**Homo sapiens DDX20 – Probable ATP-dependent RNA helicase DDX20 (entries 1 to 227 of 682)**

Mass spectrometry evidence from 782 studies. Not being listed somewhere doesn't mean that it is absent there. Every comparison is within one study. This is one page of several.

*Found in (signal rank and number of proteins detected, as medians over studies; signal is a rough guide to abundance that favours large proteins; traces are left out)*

metastatic pancreatic ductal adenocarcinoma tumor | no. 240 of 7000 (1 study)
gingival fibroblasts (Homo sapiens with Human alphaherpesvirus 1) | no. 530 of 5200 (1 study)
myotubes | no. 590 of 4800 (1 study)
SNU-423 cells | no. 800 of 6600 (1 study)
T-ALL cells | no. 920 of 7500 (1 study)
LM2 cells | no. 920 of 7400 (1 study)
HaCaT cells (Homo sapiens with Human alphaherpesvirus 1) | no. 830 of 5800 (1 study)
293T cells (Homo sapiens with Severe acute respiratory syndrome coronavirus 2) | no. 1000 of 7600 (1 study)
cultured breast cell line | no. 980 of 6900 (1 study)
Flp-In T-REx 293 cells | no. 1100 of 8300 (1 study)
HCT-15 cells | no. 910 of 5400 (1 study)
JJN-3 cells | no. 1100 of 8400 (1 study)
hESC-derived organoids | no. 1100 of 7200 (1 study)
MCF7 and T47D cells | no. 1100 of 7400 (1 study)
A375R cells | no. 1000 of 5600 (1 study)
SNU-C5 cells (Homo sapiens with Escherichia coli) | no. 1300 of 9100 (1 study)
Mast97 cells | no. 1300 of 8700 (1 study)
1321N1 cells | no. 1500 of 11000 (1 study)
NCI-H929 cells | no. 1300 of 8500 (1 study)
Hep3B2.1-7 cells | no. 1200 of 6600 (1 study)
QBI-293 cells | no. 1200 of 7000 (1 study)
T24 cells | no. 1100 of 5700 (3 studies, 830 to 2800)
GSC456 glioblastoma stem cells | no. 1200 of 7000 (1 study)
iPSC-derived midbrain progenitor cells | no. 1200 of 6700 (1 study)
SNU-C5 cells | no. 1300 of 8000 (1 study)
HFFF2 cells (Homo sapiens with Human betaherpesvirus 5) | no. 1300 of 6800 (1 study)
KBM-7 cells | no. 1300 of 7500 (1 study)
type 1 skeletal muscle fibers | no. 680 of 1900 (1 study)
lymphoma cell lines | no. 1500 of 9100 (1 study)
Flp-In 293 cells | no. 1400 of 7700 (1 study)
CHME3 cells | no. 980 of 3800 (1 study)
giant cell tumor of bone cells | no. 1400 of 7000 (1 study)
D283 Med cells | no. 1600 of 9600 (1 study)
MAST109 cells | no. 1500 of 8700 (1 study)
osteosarcoma cells | no. 1400 of 7100 (1 study)
KCNR cells | no. 1600 of 8700 (1 study)
HEK293T cells (Homo sapiens with Severe acute respiratory syndrome coronavirus 2) | no. 1300 of 5200 (1 study)
JeKo-1 cells | no. 1300 of 5500 (1 study)
A673 cells | no. 1400 of 6300 (1 study)
293T cells | no. 1300 of 5400 (2 studies, 1000 to 1600)
TEX cells | no. 1500 of 6800 (1 study)
LNCaP AI cells | no. 1500 of 6700 (1 study)
A431/CCKBR cells | no. 1100 of 3500 (1 study)
THP-1 macrophages (Homo sapiens with Vaccinia virus) | no. 1600 of 7200 (1 study)
NALM-6 cells | no. 1700 of 8100 (1 study)
HEK293T cells | no. 1400 of 5400 (44 studies, middle half 1100 to 1800)
MEL202 R625G-DEG cells | no. 1700 of 7900 (1 study)
U1 cells (Homo sapiens with Human immunodeficiency virus 1) | no. 1600 of 6400 (1 study)
HAP1 cells | no. 1600 of 7000 (12 studies, middle half 1500 to 1900)
bone marrow mesenchymal stem cells | no. 1700 of 7100 (1 study)
embryoid bodies | no. 1700 of 7200 (1 study)
ACH-3P cells | no. 1000 of 2600 (1 study)
OCI-Ly1 cells | no. 1800 of 7900 (1 study)
induced pluripotent stem cells | no. 1700 of 7300 (18 studies, middle half 1500 to 2000)
UT-7 cells | no. 1600 of 5900 (1 study)
T-REx-293 cells | no. 1700 of 7100 (2 studies, 1400 to 2100)
HEK293 cells | no. 1600 of 5900 (48 studies, middle half 1200 to 2000)
HL-60 cells | no. 1500 of 5500 (4 studies, 1400 to 2400)
OVCAR-8 cells | no. 1700 of 6300 (2 studies, 1300 to 2000)
Hs 578T cells | no. 1500 of 5500 (1 study)
A431 cells | no. 1900 of 8000 (2 studies, 1700 to 2100)
ovarian clear cell carcinoma cells | no. 1700 of 6100 (1 study)
embryonic stem cells | no. 1800 of 7200 (5 studies, 1200 to 2500)
SK-MEL-28 cells | no. 2200 of 11000 (1 study)
RKO cells | no. 1600 of 5600 (8 studies, middle half 1300 to 1800)
PLB-985 cells | no. 1700 of 5900 (1 study)
renal proximal tubular epithelial cells (Homo sapiens with BK polyomavirus) | no. 1900 of 7500 (1 study)
Panc 10.05 cells | no. 1600 of 5500 (1 study)
A549-ACE2 cells (Homo sapiens with Severe acute respiratory syndrome coronavirus 2) | no. 1600 of 5700 (3 studies, 1500 to 2700)
SIG-M5 cells | no. 1700 of 5800 (1 study)
KYSE-270 cells | no. 2000 of 8300 (1 study)
hTERT RPE-1 cells | no. 1800 of 7100 (3 studies, 1800 to 2500)
cervical squamous cell carcinoma cells | no. 1700 of 6300 (1 study)
A2780 cells | no. 1900 of 7300 (3 studies, 1800 to 2300)
OE33 cells | no. 1600 of 5500 (1 study)
H9 embryonic stem cells | no. 1500 of 4600 (1 study)
TIG-3 cells | no. 1800 of 6700 (1 study)
A549-ACE2 cells | no. 1700 of 5700 (3 studies, 1600 to 2800)
LP-1 cells | no. 2000 of 8100 (1 study)
HMy2.C1R cells | no. 2000 of 7700 (1 study)
MFM223 and MDA-MB-231 cells | no. 1800 of 6900 (1 study)
SCaBER cells | no. 1600 of 5400 (1 study)
type 2 skeletal muscle fibers | no. 980 of 1900 (1 study)
MCF-7 cells | no. 1800 of 6400 (21 studies, middle half 1600 to 2300)
A375 cells | no. 1700 of 6000 (13 studies, middle half 1500 to 2100)
RS4;11 cells | no. 1700 of 5800 (1 study)
T2 cells | no. 1500 of 4700 (1 study)
HEK293 Flp-In cells | no. 2100 of 8400 (1 study)
PL-21 cells | no. 1700 of 5700 (1 study)
renal proximal tubular epithelial cells | no. 2000 of 7500 (1 study)
U937 cells | no. 1700 of 5400 (6 studies, 850 to 2000)
MNT-1 cells | no. 1700 of 5800 (2 studies, 1100 to 2400)
EOL-1 cells | no. 1700 of 5900 (1 study)
92-1 cells | no. 1200 of 2900 (1 study)
A1847 cells | no. 1500 of 4400 (1 study)
pluripotent stem cells | no. 1700 of 5600 (1 study)
LS180 cells | no. 2400 of 11000 (1 study)
SEM cells | no. 2100 of 8100 (1 study)
HPAC cells | no. 1800 of 6100 (1 study)
cancer cell lines | no. 1900 of 6900 (2 studies, 1500 to 2400)
OCI-AML2 cells | no. 1700 of 5200 (2 studies, 1500 to 1800)
A549 cells (Homo sapiens with Simian adenovirus Y25 with Severe acute respiratory syndrome coronavirus 2) | no. 1800 of 6400 (1 study)
SaOS-2 cells | no. 1900 of 7000 (1 study)
trophectoderm-like cells | no. 2200 of 8600 (1 study)
naive pluripotent stem cells | no. 1500 of 4300 (1 study)
THP-1 cells (Homo sapiens with Semliki Forest virus) | no. 1600 of 4900 (1 study)
HCT116 cells | no. 1700 of 5300 (33 studies, middle half 1300 to 2200)
SK-N-BE(2) cells (Homo sapiens with Human alphaherpesvirus 3) | no. 1800 of 5600 (1 study)
glioblastoma cells | no. 2000 of 7200 (3 studies, 1800 to 4100)
Ishikawa cells | no. 1900 of 6800 (1 study)
HMC3 cells | no. 2100 of 8100 (2 studies, 970 to 3300)
KGN cells | no. 1400 of 3500 (1 study)
HT-29 cells | no. 2100 of 7500 (5 studies, 1400 to 3400)
tumor pericytes | no. 1800 of 5600 (1 study)
BT-20 cells | no. 2200 of 8100 (1 study)
PNT1A cells | no. 1800 of 5300 (1 study)
MOLT-4 cells | no. 1800 of 5600 (2 studies, 1500 to 2100)
U2OS cells | no. 1900 of 5900 (16 studies, middle half 1500 to 2400)
SUM159PT cells | no. 1800 of 5600 (5 studies, 1200 to 3000)
HEL92.1.7 cells | no. 1900 of 5800 (1 study)
SW620 cells | no. 2000 of 6500 (5 studies, 1200 to 3400)
RC-K8 cells | no. 2200 of 7800 (1 study)
LS1034 cells | no. 2200 of 7900 (1 study)
MelJuSo cells | no. 1700 of 5000 (2 studies, 1400 to 2100)
stem cell-derived cerebral organoids | no. 1800 of 5600 (1 study)
KG-1 cells | no. 1900 of 6000 (1 study)
Huh7 cells (Homo sapiens with MERS coronavirus) | no. 2100 of 6900 (1 study)
CD34+ bone marrow cells | no. 1600 of 4100 (1 study)
HUVEC-CS cells | no. 1900 of 5900 (1 study)
fibroblasts (Homo sapiens with Murine respirovirus) | no. 2200 of 7300 (1 study)
THP-1 cells | no. 1900 of 5900 (13 studies, middle half 1800 to 2300)
mesangial cells | no. 2100 of 6800 (1 study)
triple-negative breast cancer cells | no. 1200 of 2300 (1 study)
COR-L24 cells | no. 2300 of 8500 (1 study)
1BR3-hTERT cells | no. 2200 of 7400 (1 study)
RCC4 cells | no. 2000 of 6300 (1 study)
SET-2 cells | no. 2000 of 5900 (1 study)
HaCaT cells | no. 2300 of 8400 (3 studies, 970 to 3200)
fibroblasts (Homo sapiens with Human betaherpesvirus 5) | no. 2100 of 6900 (1 study)
MDA-MB-231-LM2 cells | no. 1900 of 5600 (1 study)
hematopoietic stem cells | no. 1500 of 3500 (1 study)
ML-2 cells | no. 2000 of 5800 (1 study)
UM-UC-3 cells | no. 1700 of 4100 (2 studies, 1600 to 1700)
urothelial cells (Homo sapiens with BK polyomavirus) | no. 2300 of 7500 (1 study)
KG-1a cells | no. 2000 of 6000 (1 study)
H1944 cells | no. 1300 of 2700 (1 study)
testis | no. 2000 of 5700 (1 study)
NCI-H23 cells | no. 2000 of 6100 (2 studies, 1800 to 2300)
Mono-Mac-6 cells | no. 2000 of 6000 (1 study)
Jurkat cells | no. 2100 of 6300 (16 studies, middle half 1900 to 2600)
glioma stem cells | no. 2400 of 8500 (2 studies, 1700 to 3200)
BT-549 cells | no. 2200 of 7000 (3 studies, 1300 to 2400)
SK-MEL-147 cells | no. 2300 of 8000 (1 study)
iPSC-derived cardiac cells | no. 2200 of 6800 (1 study)
HBEC3-KT cells | no. 1800 of 4600 (1 study)
Huh7 cells (Homo sapiens with Severe acute respiratory syndrome coronavirus 2) | no. 2000 of 5900 (2 studies, 1400 to 2700)
N/TERT keratinocytes | no. 1800 of 4700 (1 study)
Ramos cells | no. 1800 of 4500 (5 studies, 1400 to 2300)
urothelial cells | no. 2300 of 7500 (1 study)
THP-1 macrophages | no. 2000 of 5600 (3 studies, 1400 to 3700)
OCI-AML3 cells | no. 1800 of 4300 (3 studies, 1700 to 2600)
22Rv1 cells | no. 2100 of 6000 (5 studies, 1300 to 2900)
cultured cancer cells | no. 2500 of 8300 (1 study)
iPS cells | no. 1700 of 3800 (4 studies, 1400 to 2600)
MUTZ-3 cells | no. 1800 of 4200 (1 study)
OCI-AML5 cells | no. 2100 of 5900 (1 study)
SKM-1 cells | no. 2100 of 6000 (1 study)
A549 cells (Homo sapiens with Human adenovirus C serotype 5) | no. 2000 of 5600 (1 study)
MM6 cells | no. 2100 of 5900 (1 study)
143B cells | no. 1800 of 4500 (1 study)
EGI-1 cells | no. 2100 of 5800 (1 study)
mesenchymal stem cells | no. 2300 of 6900 (2 studies, 1900 to 2600)
Kasumi-1 cells | no. 1800 of 4500 (3 studies, 1700 to 2400)
fibroblasts (Homo sapiens with human cytomegalovirus) | no. 2200 of 6600 (1 study)
K029A cells | no. 2200 of 6600 (1 study)
osteoblasts | no. 2300 of 7100 (1 study)
HFFF2 cells | no. 2200 of 6700 (1 study)
ME-1 cells | no. 2100 of 5800 (1 study)
bladder cancer cell lines | no. 1900 of 4900 (1 study)
Huh7 cells (Homo sapiens with SARS coronavirus) | no. 2200 of 6500 (1 study)
SKOV3-IP1 cells | no. 2200 of 6300 (1 study)
B cells | no. 1900 of 4900 (2 studies, 1200 to 2700)
A549-hACE2 cells (Homo sapiens with Severe acute respiratory syndrome coronavirus 2) | no. 2300 of 6700 (1 study)
ERα-CALUX cells | no. 1900 of 4700 (1 study)
SCC-25 cells | no. 1600 of 3300 (1 study)
skin fibroblasts | no. 2300 of 6800 (2 studies, 1600 to 3000)
lentoid bodies | no. 2600 of 8700 (1 study)
K562 cells | no. 2200 of 6200 (20 studies, middle half 1700 to 2500)
SD-1 cells | no. 2200 of 5700 (1 study)
iPSC-derived neural cells | no. 2600 of 8300 (1 study)
GAMG cells | no. 2400 of 7000 (2 studies, 2100 to 2700)
SH-SY5Y cells | no. 2500 of 7500 (13 studies, middle half 1800 to 2900)
SK-MEL-2 cells | no. 2300 of 6600 (1 study)
H4 neuroglioma cells | no. 1700 of 3500 (1 study)
NT2-D1 cells | no. 2000 of 4800 (1 study)
A549-hACE2 cells | no. 2400 of 6700 (1 study)
AsPC-1 cells | no. 2400 of 6700 (1 study)
prostate tumor orthograft (Homo sapiens with Mus musculus) | no. 1600 of 3000 (1 study)
iPSC-derived macrophages | no. 2800 of 9100 (1 study)
MIA PaCa-2 cells | no. 2300 of 6100 (9 studies, middle half 2000 to 2800)
NCI-H838 cells | no. 1600 of 3100 (1 study)
HFFF-TERT fibroblasts (Homo sapiens with Human betaherpesvirus 5) | no. 2400 of 7000 (2 studies, 2300 to 2500)
kidney tubular epithelial cells | no. 2800 of 9200 (1 study)
MDA-MB-468 cells | no. 2400 of 6700 (3 studies, 2300 to 3400)
MDA-MB-231 cells | no. 2100 of 5300 (26 studies, middle half 1800 to 2600)
diffuse intrinsic pontine glioma cells | no. 1500 of 2600 (1 study)
WPMY-1 cells | no. 1600 of 3100 (1 study)
RPMI-8226 cells | no. 2300 of 6200 (2 studies, 2200 to 2500)
iPSC-derived cardiomyocytes | no. 2800 of 8600 (2 studies, 2600 to 2900)
HPNE cells | no. 2100 of 4900 (1 study)
NCI-H660 cells | no. 2900 of 9500 (1 study)
CD34+ hematopoietic stem/progenitor cells | no. 2500 of 7000 (1 study)
Huh7 cells | no. 2600 of 7500 (8 studies, middle half 2000 to 3000)
SU-DIPGXIII cells | no. 1500 of 2600 (1 study)
SK-N-BE(2) cells | no. 2400 of 6600 (2 studies, 2100 to 2700)
colon cancer cells | no. 2300 of 6100 (1 study)
CCRF-CEM cells | no. 1800 of 3600 (1 study)
LNCaP cells | no. 2400 of 6300 (5 studies, 1700 to 3400)
BLM cells | no. 2600 of 7700 (1 study)
H4 cells | no. 2200 of 5100 (1 study)
LM3 cells | no. 2200 of 5300 (1 study)
skin tumor | no. 2400 of 6500 (1 study)
Calu-3 cells (Homo sapiens with Severe acute respiratory syndrome coronavirus 2) | no. 2600 of 7400 (3 studies, 2400 to 4500)
pelvis bone marrow | no. 2300 of 5500 (1 study)
NB4 cells | no. 2100 of 4900 (2 studies, 1900 to 2400)
SU.86.86 cells | no. 2700 of 7900 (1 study)
A549 cells (Homo sapiens with Influenza B virus) | no. 2200 of 5300 (1 study)